Target engagement of the ALDH1A inhibitor NCT-505 at 3 µM in human MDA-MB-468 breast cancer cells

MDA-MB-468 breast cancer cells were pre-treated with 3 µM NCT-505, an inhibitor developed as selective for ALDH1A1, and then labeled with the retinal-mimicking activity-based probe STA-181. Probe-labeled proteins were clicked to biotin, enriched on avidin and quantified by label-free mass spectrometry. These samples were compared with cells given the probe alone. Reduced capture indicates that the inhibitor occupies the enzyme. Contrary to its reported ALDH1A1 selectivity, NCT-505 here also blocked labeling of ALDH1A3.

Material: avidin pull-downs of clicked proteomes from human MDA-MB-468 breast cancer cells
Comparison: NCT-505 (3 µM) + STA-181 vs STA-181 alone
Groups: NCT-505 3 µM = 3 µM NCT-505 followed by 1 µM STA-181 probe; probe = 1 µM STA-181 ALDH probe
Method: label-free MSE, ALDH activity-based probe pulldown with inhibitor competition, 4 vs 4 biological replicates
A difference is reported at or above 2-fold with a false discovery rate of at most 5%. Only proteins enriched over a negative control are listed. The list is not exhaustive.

Of 438 proteins compared, none was higher and 2 lower in “NCT-505 3 µM” than in “probe”.

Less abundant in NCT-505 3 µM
Retinaldehyde dehydrogenase 3 (ALDH1A3): 5.6-fold
Aldehyde dehydrogenase 1A1 (ALDH1A1): 4.1-fold

The retinaldehyde dehydrogenases ALDH1A3 and ALDH1A1 lost probe labeling. ALDH2 and ALDH3A2 were not reduced past the threshold, consistent with selectivity for the ALDH1A family at this dose.